**Proliferation-associated protein 2G4 (PA2G4) in Homo sapiens (entries 1 to 274 of 1374)**

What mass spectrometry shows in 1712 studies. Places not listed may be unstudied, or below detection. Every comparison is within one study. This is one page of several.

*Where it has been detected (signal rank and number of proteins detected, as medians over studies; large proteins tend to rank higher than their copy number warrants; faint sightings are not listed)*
* cultured breast cell line	no. 31 of 6900 (1 study)
* urothelial cells (Homo sapiens with BK polyomavirus)	no. 37 of 7500 (1 study)
* urothelial cells	no. 37 of 7500 (1 study)
* KMS-34 cells	no. 41 of 4700 (1 study)
* HEK293 Flp-In cells	no. 58 of 8400 (1 study)
* LS180 cells	no. 67 of 11000 (1 study)
* NCI-H660 cells	no. 69 of 9500 (1 study)
* NALM-6 cells	no. 66 of 8100 (1 study)
* renal proximal tubular epithelial cells	no. 69 of 7500 (1 study)
* renal proximal tubular epithelial cells (Homo sapiens with BK polyomavirus)	no. 71 of 7500 (1 study)
* Flp-In T-REx 293 cells	no. 80 of 8300 (1 study)
* Ewing sarcoma cells	no. 76 of 7300 (1 study)
* 293T cells (Homo sapiens with Severe acute respiratory syndrome coronavirus 2)	no. 78 of 7600 (1 study)
* U1 cells (Homo sapiens with Human immunodeficiency virus 1)	no. 73 of 6400 (1 study)
* 1321N1 cells	no. 100 of 11000 (1 study)
* HaCaT cells (Homo sapiens with Human alphaherpesvirus 1)	no. 75 of 5800 (1 study)
* T-REx-293 cells	no. 83 of 7100 (2 studies, 73 to 93)
* K562 cells	no. 76 of 5900 (24 studies, middle half 60 to 130)
* THP-1 macrophages (Homo sapiens with Vaccinia virus)	no. 86 of 7200 (1 study)
* Flp-In 293 cells	no. 90 of 7700 (1 study)
* OVCAR-8 cells	no. 81 of 6000 (3 studies, 79 to 210)
* PLB-985 cells	no. 81 of 5900 (1 study)
* HPB-ALL cells	no. 63 of 3200 (1 study)
* ML-2 cells	no. 85 of 5800 (1 study)
* KCNR cells	no. 110 of 8700 (1 study)
* T2 cells	no. 80 of 4700 (1 study)
* SW48 cells	no. 68 of 3400 (1 study)
* LS1034 cells	no. 100 of 7900 (1 study)
* SW480 and SW620 cells	no. 73 of 3700 (1 study)
* NCI-H23 cells	no. 89 of 5400 (2 studies, 67 to 110)
* HL-60 cells	no. 82 of 4600 (6 studies, 62 to 550)
* ACHN cells	no. 71 of 3400 (1 study)
* A1847 cells	no. 82 of 4400 (1 study)
* KM12SM cells	no. 100 of 6700 (1 study)
* HEK293A cells	no. 83 of 4400 (1 study)
* LUHMES cells	no. 86 of 4700 (2 studies, 63 to 110)
* Ramos cells	no. 85 of 4500 (5 studies, 81 to 120)
* 143B cells	no. 88 of 4500 (1 study)
* HEL92.1.7 cells	no. 100 of 5800 (1 study)
* MEG-01 cells	no. 110 of 7300 (2 studies, 110 to 120)
* imBMEP-A cells	no. 78 of 3500 (1 study)
* A549 cells (Homo sapiens with Simian adenovirus Y25 with Severe acute respiratory syndrome coronavirus 2)	no. 110 of 6400 (1 study)
* CHP-212 cells	no. 58 of 1900 (1 study)
* SW620 cells	no. 96 of 5000 (6 studies, 48 to 180)
* cultured cancer cells	no. 120 of 8300 (1 study)
* LM3 cells	no. 98 of 5300 (1 study)
* SW480 cells	no. 110 of 6500 (9 studies, middle half 97 to 210)
* MAST109 cells	no. 130 of 8700 (1 study)
* MKN cells	no. 65 of 2200 (1 study)
* SW1990 cells	no. 120 of 7000 (1 study)
* SCC61 cells	no. 82 of 3300 (1 study)
* OECM-1 cells	no. 120 of 6700 (1 study)
* OCI-AML5 cells	no. 110 of 5900 (1 study)
* EA.hy926 cells	no. 130 of 7900 (2 studies, 100 to 160)
* Mast97 cells	no. 140 of 8700 (1 study)
* MOLT-4 cells	no. 110 of 5600 (2 studies, 100 to 120)
* P12-ICHIKAWA cells	no. 86 of 3300 (1 study)
* ES-2 cells	no. 100 of 4800 (1 study)
* CD34+ hematopoietic stem/progenitor cells	no. 120 of 7000 (1 study)
* tumor pericytes	no. 110 of 5600 (1 study)
* HBEC3-KT cells	no. 100 of 4600 (1 study)
* KM12L4a cells	no. 110 of 5600 (1 study)
* trophectoderm-like cells	no. 140 of 8600 (1 study)
* SK-MEL-2 cells	no. 120 of 6600 (1 study)
* SIG-M5 cells	no. 120 of 5800 (1 study)
* UT-7 cells	no. 120 of 5900 (1 study)
* IGROV1 cells	no. 110 of 5200 (1 study)
* RKO cells	no. 110 of 5200 (9 studies, middle half 100 to 130)
* KM12C cells	no. 130 of 6800 (1 study)
* AC16 cells (Homo sapiens with Severe acute respiratory syndrome coronavirus 2)	no. 100 of 4400 (1 study)
* BE(2)-C cells	no. 120 of 5400 (2 studies, 78 to 160)
* HPAF-II cells	no. 84 of 2700 (3 studies, 78 to 100)
* TEX cells	no. 130 of 6800 (1 study)
* NUGC cells	no. 77 of 2200 (1 study)
* MNT-1 cells	no. 120 of 5800 (2 studies, 40 to 210)
* Huh7 cells (Homo sapiens with Severe acute respiratory syndrome coronavirus 2)	no. 130 of 5900 (2 studies, 110 to 140)
* 22Rv1 cells	no. 120 of 5100 (9 studies, middle half 92 to 150)
* MKL-1 cells (Homo sapiens with Merkel cell polyomavirus)	no. 100 of 3900 (1 study)
* colorectal cancer organoids	no. 110 of 4600 (4 studies, 85 to 240)
* HMy2.C1R cells	no. 140 of 7700 (1 study)
* low-grade serous ovarian carcinoma cell lines	no. 120 of 5500 (1 study)
* low-grade serous ovarian cancer cells	no. 96 of 3400 (1 study)
* WaGa cells (Homo sapiens with Merkel cell polyomavirus)	no. 110 of 4200 (1 study)
* DU145 cells	no. 130 of 6200 (2 studies, 83 to 180)
* breast cell lines	no. 81 of 2300 (1 study)
* AMO-1 cells	no. 100 of 3900 (2 studies, 74 to 140)
* ALL-SIL cells	no. 96 of 3300 (1 study)
* Ewing sarcoma xenograft tumors (Homo sapiens with Mus musculus)	no. 120 of 5600 (1 study)
* 293T cells	no. 120 of 5400 (2 studies, 76 to 170)
* ME-1 cells	no. 130 of 5800 (1 study)
* SQ20B cells	no. 96 of 3200 (1 study)
* Jurkat cells	no. 120 of 5000 (20 studies, middle half 99 to 180)
* OCI cells	no. 91 of 2900 (1 study)
* HEK293 cells	no. 120 of 5300 (54 studies, middle half 79 to 180)
* JSQ-3 cells	no. 97 of 3300 (1 study)
* MFM223 and MDA-MB-231 cells	no. 140 of 6900 (1 study)
* HUVEC-CS cells	no. 130 of 5900 (1 study)
* Panc 10.05 cells	no. 130 of 5500 (1 study)
* RS4;11 cells	no. 130 of 5800 (1 study)
* LNCaP-abl cells	no. 76 of 1900 (1 study)
* LS174T cells	no. 120 of 4700 (2 studies, 73 to 170)
* H1688 cells	no. 82 of 2200 (1 study)
* SNU-C5 cells (Homo sapiens with Escherichia coli)	no. 170 of 9100 (1 study)
* LOUCY cells	no. 110 of 3600 (1 study)
* IMR-32 cells	no. 100 of 3200 (1 study)
* SW1463 cells	no. 160 of 8600 (1 study)
* MEL202 R625G-DEG cells	no. 160 of 7900 (1 study)
* PEER cells	no. 100 of 3400 (1 study)
* ECRF24 cells	no. 100 of 3300 (1 study)
* SNU-C5 cells	no. 160 of 8000 (1 study)
* SD-1 cells	no. 140 of 5700 (1 study)
* NT2-D1 cells	no. 120 of 4800 (1 study)
* THP-1 cells (Homo sapiens with Semliki Forest virus)	no. 130 of 4900 (1 study)
* HCT116 cells	no. 130 of 5100 (34 studies, middle half 110 to 160)
* epithelial cells	no. 97 of 2900 (1 study)
* hESC-derived organoids	no. 150 of 7200 (1 study)
* AsPC-1 cells	no. 120 of 4000 (3 studies, 110 to 130)
* OCI-Ly1 cells	no. 160 of 7900 (1 study)
* Kasumi-1 cells	no. 120 of 4500 (3 studies, 83 to 480)
* HSB-2 cells	no. 110 of 3300 (1 study)
* pancreatic cancer cells	no. 150 of 6300 (3 studies, 100 to 310)
* LNCaP cells	no. 130 of 5000 (8 studies, middle half 120 to 180)
* SUIT-2 cells	no. 90 of 2300 (2 studies, 83 to 96)
* colon cancer cells	no. 150 of 6100 (1 study)
* differentiated neural progenitor cells	no. 140 of 5900 (1 study)
* lymphoma cell lines	no. 180 of 9100 (1 study)
* A431/CCKBR cells	no. 110 of 3500 (1 study)
* Merkel cell carcinoma xenograft tumor (Homo sapiens with Mus musculus)	no. 200 of 11000 (1 study)
* SK-MEL-147 cells	no. 170 of 8000 (1 study)
* HFFF-TERT fibroblasts (Homo sapiens with Vaccinia virus)	no. 160 of 6900 (2 studies, 140 to 180)
* EOL-1 cells	no. 150 of 5900 (1 study)
* A375 cells	no. 140 of 5500 (15 studies, middle half 110 to 160)
* IMR-90 cells	no. 170 of 7500 (1 study)
* hCMEC/D3 cells	no. 140 of 5500 (2 studies, 140 to 150)
* HFFF-TERT fibroblasts	no. 160 of 6900 (2 studies, 140 to 180)
* SK-N-BE(2) cells (Homo sapiens with Human alphaherpesvirus 3)	no. 140 of 5600 (1 study)
* A673 cells	no. 150 of 5900 (2 studies, 94 to 200)
* OPM-2 cells	no. 170 of 8100 (1 study)
* SUP-T1 cells	no. 100 of 2700 (2 studies, 91 to 110)
* HAP1 cells	no. 160 of 7000 (12 studies, middle half 160 to 230)
* SUM159PT cells	no. 150 of 5600 (6 studies, 120 to 380)
* Burkitt lymphoma tumor	no. 140 of 4900 (1 study)
* fibroblasts (Homo sapiens with human cytomegalovirus)	no. 160 of 6600 (1 study)
* MOLT-16 cells	no. 120 of 3400 (1 study)
* KARPAS-45 cells	no. 120 of 3400 (1 study)
* HK-2 cells (Homo sapiens with Severe acute respiratory syndrome coronavirus 2)	no. 130 of 4300 (1 study)
* LP-1 cells	no. 180 of 8100 (1 study)
* pluripotent stem cells	no. 150 of 5600 (1 study)
* PSN1 cells	no. 190 of 8900 (1 study)
* DKFZ-BT40 cells	no. 150 of 5600 (1 study)
* NB4 cells	no. 140 of 4900 (2 studies, 120 to 160)
* H460 cells	no. 140 of 4800 (2 studies, 75 to 210)
* PeTa cells	no. 120 of 3700 (1 study)
* CD8+ CAR-T cells	no. 160 of 6400 (1 study)
* SCaBER cells	no. 150 of 5400 (1 study)
* MUTZ-3 cells	no. 130 of 4200 (1 study)
* limbal epithelial stem cells	no. 130 of 4100 (1 study)
* LM2 cells	no. 180 of 7400 (1 study)
* A549 cells (Homo sapiens with Human adenovirus C serotype 5)	no. 160 of 5600 (1 study)
* COR-L24 cells	no. 190 of 8500 (1 study)
* HT-29 cells	no. 180 of 7100 (6 studies, 71 to 460)
* MOLM-13 cells	no. 140 of 4800 (4 studies, 140 to 330)
* CD4+CCR6+ T cells	no. 150 of 5000 (1 study)
* UM-UC-3 cells	no. 130 of 4100 (2 studies, 68 to 200)
* HFFF-TERT fibroblasts (Homo sapiens with human cytomegalovirus)	no. 160 of 5800 (1 study)
* A-498 cells	no. 150 of 5300 (2 studies, 120 to 190)
* HEK293T cells	no. 150 of 4700 (50 studies, middle half 110 to 180)
* A549 cells (Homo sapiens with Severe acute respiratory syndrome coronavirus 2)	no. 140 of 4100 (4 studies, 110 to 250)
* MCF7-TR cells	no. 76 of 1300 (1 study)
* A549 cells	no. 170 of 6200 (33 studies, middle half 140 to 210)
* SCC13 cells	no. 140 of 4400 (1 study)
* D283 Med cells	no. 210 of 9600 (1 study)
* KBM-7 cells	no. 190 of 7500 (1 study)
* NCI-H1650 cells	no. 120 of 3300 (1 study)
* Caki-2 cells	no. 98 of 2100 (2 studies, 88 to 110)
* RD cells (Homo sapiens with Enterovirus A71)	no. 110 of 2600 (1 study)
* MCF7 cells	no. 140 of 4100 (38 studies, middle half 110 to 190)
* Caco-2 cells (Homo sapiens with Severe acute respiratory syndrome coronavirus 2)	no. 150 of 5100 (4 studies, 130 to 240)
* SK-N-BE(2)-C cells	no. 150 of 4700 (1 study)
* mesangial cells	no. 180 of 6800 (1 study)
* A431 cells	no. 170 of 6200 (4 studies, 16 to 230)
* telencephalic organoids	no. 170 of 5900 (1 study)
* NCI-H1568 cells	no. 180 of 7200 (1 study)
* AC16 cells	no. 180 of 6500 (2 studies)
* BLM cells	no. 190 of 7700 (1 study)
* A2780 cells	no. 170 of 6100 (4 studies, 130 to 230)
* DLD-1 cells	no. 140 of 3800 (9 studies, middle half 110 to 160)
* GP2d cells	no. 170 of 6200 (1 study)
* SK-N-BE(2) cells	no. 180 of 6600 (2 studies, 150 to 210)
* GAMG cells	no. 190 of 7000 (2 studies, 160 to 210)
* T-ALL cells	no. 150 of 4800 (2 studies, 140 to 170)
* choroid plexus organoids	no. 180 of 6300 (1 study)
* HD-MB03 cells	no. 150 of 4300 (2 studies, 130 to 160)
* OVSAHO cells	no. 160 of 5000 (1 study)
* MM.1S cells	no. 170 of 5600 (8 studies, middle half 150 to 210)
* RD cells	no. 200 of 7700 (2 studies, 160 to 240)
* gastric cancer cell lines	no. 200 of 7500 (1 study)
* 1BR3-hTERT cells	no. 200 of 7400 (1 study)
* WM239A cells	no. 190 of 7200 (1 study)
* SK-MEL-28 cells	no. 190 of 7000 (2 studies, 160 to 220)
* H1299 cells	no. 200 of 7300 (3 studies, 120 to 230)
* CaOV3 cells	no. 160 of 5000 (1 study)
* NCI-H2030 cells	no. 170 of 5600 (2 studies, 140 to 200)
* QBI-293 cells	no. 190 of 7000 (1 study)
* C1R cells	no. 110 of 2200 (1 study)
* Panc-1 cells	no. 170 of 5300 (9 studies, middle half 160 to 250)
* WPMY-1 cells	no. 130 of 3100 (1 study)
* HCCLM3 cells	no. 180 of 5800 (1 study)
* activated CD4+ T cells	no. 140 of 3400 (1 study)
* reticulocytes	no. 80 of 1200 (1 study)
* A549 cells (Homo sapiens with Influenza A virus)	no. 200 of 7100 (4 studies, 140 to 380)
* SK-OV-3 cells	no. 140 of 3400 (6 studies, 120 to 200)
* SeAx cells	no. 140 of 3500 (1 study)
* PC-3 and PC-3M cells	no. 120 of 2600 (1 study)
* H226 cells	no. 130 of 3100 (1 study)
* neural progenitor cells	no. 180 of 5700 (5 studies, 170 to 350)
* MD55A3 cells	no. 210 of 7700 (1 study)
* HGEK-16 gingival keratinocytes (Homo sapiens with Aggregatibacter aphrophilus)	no. 140 of 3300 (1 study)
* kidney tubular epithelial cells	no. 230 of 9200 (1 study)
* peripheral blood leukocytes	no. 150 of 4100 (1 study)
* SKOV3-IP1 cells	no. 190 of 6300 (1 study)
* JHOC-5 cells	no. 200 of 6900 (2 studies, 65 to 330)
* OSU-CLL cells	no. 70 of 840 (1 study)
* A549 cells (Homo sapiens with Influenza B virus)	no. 180 of 5300 (1 study)
* MDA-MB-415 cells	no. 150 of 4000 (1 study)
* HT-1080 cells	no. 170 of 5000 (5 studies, 110 to 310)
* SU-DIPGXIII cells	no. 120 of 2600 (1 study)
* NCI-H1975 cells	no. 180 of 5500 (2 studies, 130 to 240)
* N/TERT keratinocytes	no. 170 of 4700 (1 study)
* HPDE cells	no. 120 of 2500 (1 study)
* prostate cancer organoids	no. 210 of 7100 (1 study)
* SU.86.86 cells	no. 220 of 7900 (1 study)
* naive pluripotent stem cells	no. 160 of 4300 (1 study)
* NT2 cells	no. 190 of 6100 (2 studies, 180 to 210)
* A375R cells	no. 190 of 5600 (1 study)
* PL45 cells	no. 120 of 2500 (1 study)
* A549-hACE2 cells (Homo sapiens with Severe acute respiratory syndrome coronavirus 2)	no. 200 of 6700 (1 study)
* bladder cancer cell lines	no. 180 of 4900 (1 study)
* SK-N-SH cells (Homo sapiens with Severe acute respiratory syndrome coronavirus 2)	no. 170 of 4600 (1 study)
* LNCaP AI cells	no. 210 of 6700 (1 study)
* BeWo b30 cells	no. 160 of 4000 (1 study)
* Calu-3 cells (Homo sapiens with Severe acute respiratory syndrome coronavirus 2)	no. 220 of 7400 (4 studies, 180 to 410)
* A549-hACE2 cells	no. 210 of 6700 (1 study)
* dermal microvascular endothelial cells	no. 210 of 6700 (2 studies, 110 to 310)
* patient-derived glioblastoma cells	no. 160 of 4100 (1 study)
* U-937 cells	no. 180 of 4900 (7 studies, 39 to 400)
* KYSE-270 cells	no. 230 of 8300 (1 study)
* MKN45 cells	no. 130 of 2400 (1 study)
* bone marrow leukemic blasts	no. 120 of 2200 (1 study)
* luminal progenitor cells	no. 200 of 5800 (1 study)
* H9 embryonic stem cells	no. 170 of 4600 (1 study)
* skin-derived mast cells	no. 160 of 4100 (1 study)
* placenta barrier model	no. 220 of 7000 (1 study)
* osteosarcoma cells	no. 220 of 7100 (1 study)
* HPNE cells	no. 180 of 4900 (1 study)
* JeKo-1 cells	no. 190 of 5500 (1 study)
* HFE cells	no. 110 of 1700 (1 study)
* cancer cell lines	no. 220 of 6900 (2 studies, 170 to 270)
* hTERT-BJ-5ta fibroblasts	no. 130 of 2300 (1 study)
* PL-21 cells	no. 200 of 5700 (1 study)
* GSC456 glioblastoma stem cells	no. 220 of 7000 (1 study)
* WM-266-4 cells	no. 130 of 2500 (1 study)
* SaOS-2 cells	no. 200 of 5400 (2 studies, 190 to 200)
* skin dermal-epidermal junction	no. 81 of 920 (1 study)
* OKF6/TERT1 cells	no. 170 of 4100 (1 study)
* LPS141 cells	no. 220 of 6600 (1 study)
* naive T cells	no. 200 of 5400 (1 study)
* HFFF-TERT fibroblasts (Homo sapiens with Human betaherpesvirus 5)	no. 230 of 7000 (2 studies, 120 to 340)
* RMG-1 cells	no. 140 of 2500 (1 study)
* neuroblastoma cells	no. 110 of 1600 (3 studies, 78 to 160)
* HEL cells	no. 200 of 5500 (1 study)
* MDA-MB-231-LM2 cells	no. 200 of 5600 (1 study)
* CCRF-CEM cells	no. 160 of 3600 (1 study)
* HGEK-16 gingival keratinocytes	no. 150 of 3100 (1 study)